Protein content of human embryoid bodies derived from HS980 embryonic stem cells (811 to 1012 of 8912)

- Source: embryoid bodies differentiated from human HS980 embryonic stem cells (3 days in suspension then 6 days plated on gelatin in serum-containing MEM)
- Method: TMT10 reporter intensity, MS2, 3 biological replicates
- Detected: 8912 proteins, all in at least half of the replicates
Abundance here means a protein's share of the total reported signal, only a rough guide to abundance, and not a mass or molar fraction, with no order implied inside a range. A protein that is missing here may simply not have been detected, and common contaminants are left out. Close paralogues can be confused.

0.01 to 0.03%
- ATP-binding cassette sub-family E member 1 (ABCE1)
- ATP-binding cassette sub-family F member 2 (ABCF2)
- 3-ketoacyl-CoA thiolase, mitochondrial (ACAA2)
- Very long-chain specific acyl-CoA dehydrogenase, mitochondrial (ACADVL)
- Acetyl-CoA acetyltransferase, mitochondrial (ACAT1)
- Fatty acid CoA ligase Acsl3 (ACSL3)
- Adenylosuccinate synthetase isozyme 2 (ADSS2)
- Actin filament-associated protein 1-like 2 (AFAP1L2)
- ATPase family gene 2 protein homolog A (AFG2A)
- Mitochondrial inner membrane m-AAA protease component AFG3L2 (AFG3L2)
- Activator of 90 kDa heat shock protein ATPase homolog 1 (AHSA1)
- Allograft inflammatory factor 1-like (AIF1L)
- Apoptosis-inducing factor 1, mitochondrial (AIFM1)
- Adenylate kinase 2, mitochondrial (AK2)
- A-kinase anchor protein 13 (AKAP13)
- THO complex subunit 4 (ALYREF)
- Rabankyrin-5 (ANKFY1)
- Ankyrin repeat and SAM domain-containing protein 1A (ANKS1A)
- Anillin (ANLN)
- Acidic leucine-rich nuclear phosphoprotein 32 family member A (ANP32A)
- AP-2 complex subunit mu (AP2M1)
- ADP-ribosylation factor 1 (ARF1)
- Arfaptin-1 (ARFIP1)
- Aspartyl/asparaginyl beta-hydroxylase (ASPH)
- Argininosuccinate synthase (ASS1)
- V-type proton ATPase subunit C 1 (ATP6V1C1)
- Dual E2 ubiquitin-conjugating enzyme/E3 ubiquitin-protein ligase BIRC6 (BIRC6)
- Ribosome biogenesis protein BMS1 homolog (BMS1)
- Nucleosome-remodeling factor subunit BPTF (BPTF)
- Bromodomain-containing protein 4 (BRD4)
- Basigin (BSG)
- Transcription factor BTF3 (BTF3)
- Calmodulin-3 (CALM3/CALM2/CALM1)
- Calumenin (CALU)
- F-actin-capping protein subunit beta (CAPZB)
- Peripheral plasma membrane protein CASK (CASK)
- Chromobox protein homolog 1 (CBX1)
- Protein CDV3 homolog (CDV3)
- Cysteine and histidine-rich domain-containing protein 1 (CHORDC1)
- CLIP-associating protein 1 (CLASP1)
- Calponin-3 (CNN3)
- Coatomer subunit gamma-2 (COPG2)
- Carboxypeptidase D (CPD)
- Cullin-2 (CUL2)
- CYFIP-related Rac1 interactor B (CYRIB)
- Spliceosome RNA helicase DDX39B (DDX39B)
- ATP-dependent RNA helicase DDX42 (DDX42)
- ATP-dependent RNA helicase DDX54 (DDX54)
- ATP-dependent RNA helicase DHX29 (DHX29)
- Protein diaphanous homolog 2 (DIAPH2)
- Dihydrolipoyllysine-residue succinyltransferase component of 2-oxoglutarate dehydrogenase complex, mitochondrial (DLST)
- DnaJ homolog subfamily C member 13 (DNAJC13)
- Dynamin-1-like protein (DNM1L)
- Dedicator of cytokinesis protein 7 (DOCK7)
- Cytoplasmic dynein 1 light intermediate chain 1 (DYNC1LI1)
- Endothelial differentiation-related factor 1 (EDF1)
- Eukaryotic translation initiation factor 2A (EIF2A)
- Eukaryotic translation initiation factor 2 subunit 2 (EIF2S2)
- Eukaryotic translation initiation factor 4 gamma 3 (EIF4G3)
- Zinc phosphodiesterase ELAC protein 2 (ELAC2)
- ELAV-like protein 1 (ELAVL1)
- Epidermal growth factor receptor substrate 15-like 1 (EPS15L1)
- Erlin-2 (ERLIN2)
- Endoplasmic reticulum resident protein 29 (ERP29)
- Extended synaptotagmin-1 (ESYT1)
- Eukaryotic peptide chain release factor subunit 1 (ETF1)
- Electron transfer flavoprotein subunit alpha, mitochondrial (ETFA)
- Flap endonuclease 1 (FEN1)
- Fragile X messenger ribonucleoprotein 1 (FMR1)
- Follistatin-related protein 1 (FSTL1)
- Alpha-(1,6)-fucosyltransferase (FUT8)
- GRB10-interacting GYF protein 2 (GIGYF2)
- Guanine nucleotide-binding protein-like 3 (GNL3)
- Glutathione synthetase (GSS)
- GTP-binding protein 4 (GTPBP4)
- Histone H1.4 (H1-4)
- Trifunctional enzyme subunit beta, mitochondrial (HADHB)
- E3 ubiquitin-protein ligase HECTD1 (HECTD1)
- Beta-hexosaminidase subunit beta (HEXB)
- High mobility group nucleosome-binding domain-containing protein 3 (HMGN3)
- Heterogeneous nuclear ribonucleoprotein L-like (HNRNPLL)
- 3-hydroxyacyl-CoA dehydrogenase type-2 (HSD17B10)
- Inverted formin-2 (INF2)
- Integrin alpha-V (ITGAV)
- Protein IWS1 homolog (IWS1)
- Lysine-specific histone demethylase 1A (KDM1A)
- Kinetochore-associated protein 1 (KNTC1)
- DNA ligase 1 (LIG1)
- Lipoma-preferred partner (LPP)
- Alpha-2-macroglobulin receptor-associated protein (LRPAP1)
- Leucine-rich repeat-containing protein 40 (LRRC40)
- Leucine-rich repeat-containing protein 47 (LRRC47)
- E3 ubiquitin-protein ligase listerin (LTN1)
- Mitotic spindle assembly checkpoint protein MAD1 (MAD1L1)
- Alpha-mannosidase 2 (MAN2A1)
- Microtubule-associated protein RP/EB family member 1 (MAPRE1)
- MICAL-like protein 1 (MICALL1)
- Neprilysin (MME)
- Helicase MOV-10 (MOV10)
- Double-strand break repair protein MRE11 (MRE11)
- Metastasis-associated protein MTA1 (MTA1)
- Metastasis-associated protein MTA2 (MTA2)
- Unconventional myosin-XVIIIa (MYO18A)
- Nicotinamide phosphoribosyltransferase (NAMPT)
- Protein Niban 2 (NIBAN2)
- Nipped-B-like protein (NIPBL)
- Omega-amidase NIT2 (NIT2)
- Nucleolar complex protein 2 homolog (NOC2L)
- Nardilysin (NRDC)
- NSFL1 cofactor p47 (NSFL1C)
- Nucleobindin-1 (NUCB1)
- Nuclear pore complex protein Nup107 (NUP107)
- Dynamin-like GTPase OPA1, mitochondrial (OPA1)
- Oxysterol-binding protein 1 (OSBP)
- Polyadenylate-binding protein 4 (PABPC4)
- Protein kinase C and casein kinase substrate in neurons protein 3 (PACSIN3)
- Poly(A)-specific ribonuclease PARN (PARN)
- PEST proteolytic signal-containing nuclear protein (PCNP)
- 28 kDa heat- and acid-stable phosphoprotein (PDAP1)
- Pyridoxal-dependent decarboxylase domain-containing protein 1 (PDXDC1)
- HCG2044781 (PEDS1-UBE2V1)
- Phosphoglucomutase-1 (PGM1)
- 1-phosphatidylinositol 4,5-bisphosphate phosphodiesterase gamma-1 (PLCG1)
- DNA-directed RNA polymerase I subunit RPA1 (POLR1A)
- Protein phosphatase 1G (PPM1G)
- Serine/threonine-protein phosphatase 2A 55 kDa regulatory subunit B alpha isoform (PPP2R2A)
- Prolyl endopeptidase (PREP)
- Protein arginine N-methyltransferase 5 (PRMT5)
- U4/U6 small nuclear ribonucleoprotein Prp4 (PRPF4)
- Phosphoserine aminotransferase (PSAT1)
- Proteasome subunit alpha type-3 (PSMA3)
- Proteasome subunit alpha type-4 (PSMA4)
- Proteasome subunit alpha type-5 (PSMA5)
- Proteasome subunit alpha type-7 (PSMA7)
- 26S proteasome non-ATPase regulatory subunit 12 (PSMD12)
- 26S proteasome non-ATPase regulatory subunit 13 (PSMD13)
- 26S proteasome non-ATPase regulatory subunit 6 (PSMD6)
- Prothymosin alpha (PTMA)
- Tyrosine-protein phosphatase non-receptor type 1 (PTPN1)
- Pumilio homolog 1 (PUM1)
- Ras-related protein Rab-11B (RAB11B)
- Rab3 GTPase-activating protein catalytic subunit (RAB3GAP1)
- Rab3 GTPase-activating protein non-catalytic subunit (RAB3GAP2)
- Ras-related protein Rab-6A (RAB6A)
- Ran-specific GTPase-activating protein (RANBP1)
- Histone-binding protein RBBP7 (RBBP7)
- RNA-binding protein 10 (RBM10)
- Splicing factor 45 (RBM17)
- Transforming protein RhoA (RHOA)
- Large ribosomal subunit protein eL15 (RPL15)
- Large ribosomal subunit protein uL24 (RPL26)
- Large ribosomal subunit protein eL32 (RPL32)
- Large ribosomal subunit protein eL8 (RPL7A)
- Large ribosomal subunit protein uL6 (RPL9)
- Large ribosomal subunit protein P2 (RPLP2)
- Small ribosomal subunit protein uS2 (RPSA)
- Ribosomal RNA processing protein 1 homolog B (RRP1B)
- Ribosomal L1 domain-containing protein 1 (RSL1D1)
- RuvB-like 1 (RUVBL1)
- Protein S100-A10 (S100A10)
- Sorting and assembly machinery component 50 homolog (SAMM50)
- Ribosome maturation protein SBDS (SBDS)
- Protein SCAF11 (SCAF11)
- Sec1 family domain-containing protein 1 (SCFD1)
- Protein scribble homolog (SCRIB)
- SCY1-like protein 2 (SCYL2)
- Protein transport protein Sec23A (SEC23A)
- Protein transport protein Sec24C (SEC24C)
- SH3 and PX domain-containing protein 2B (SH3PXD2B)
- Protein Shroom2 (SHROOM2)
- Solute carrier family 2, facilitated glucose transporter member 1 (SLC2A1)
- SWI/SNF-related matrix-associated actin-dependent regulator of chromatin subfamily A member 1 (SMARCA1)
- Synaptosomal-associated protein 23 (SNAP23)
- U1 small nuclear ribonucleoprotein A (SNRPA)
- Small nuclear ribonucleoprotein Sm D2 (SNRPD2)
- Sorting nexin-6 (SNX6)
- C-Jun-amino-terminal kinase-interacting protein 4 (SPAG9)
- Kunitz-type protease inhibitor 1 (SPINT1)
- Serine/arginine-rich splicing factor 3 (SRSF3)
- Serine/threonine-protein kinase 10 (STK10)
- Steryl-sulfatase (STS)
- Syntaxin-binding protein 2 (STXBP2)
- Protein SGT1 homolog (SUGT1)
- Supervillin (SVIL)
- Testin (TES)
- Transforming growth factor-beta-induced protein ig-h3 (TGFBI)
- Thimet oligopeptidase (THOP1)
- THUMP domain-containing protein 1 (THUMPD1)
- Mitochondrial import inner membrane translocase subunit TIM44 (TIMM44)
- Mitochondrial import receptor subunit TOM70 (TOMM70)
- Tropomyosin alpha-4 chain (TPM4)
- Transformer-2 protein homolog beta (TRA2B)
- E3 ubiquitin-protein ligase TRIP12 (TRIP12)
- Thioredoxin (TXN)
- Splicing factor U2AF 65 kDa subunit (U2AF2)
- (E3-independent) E2 ubiquitin-conjugating enzyme (UBE2O)
- E3 UFM1-protein ligase 1 (UFL1)
- Uridine 5'-monophosphate synthase (UMPS)
- Ubiquitin carboxyl-terminal hydrolase 24 (USP24)
- Synaptic vesicle membrane protein VAT-1 homolog (VAT1)
- Serine/threonine-protein kinase VRK1 (VRK1)
- YTH domain-containing family protein 2 (YTHDF2)